Title: Mytilus galloprovincialis ADP-ribosylation factor (MGAL_10B071477)

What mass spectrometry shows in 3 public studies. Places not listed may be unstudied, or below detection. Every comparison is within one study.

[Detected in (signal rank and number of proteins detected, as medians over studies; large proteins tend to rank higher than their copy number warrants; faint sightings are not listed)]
• hemocytes [rank 350 of 1100 (1 study)]
• oocytes [rank 620 of 2700 (1 study)]
• gill [rank 1100 of 3600 (1 study)]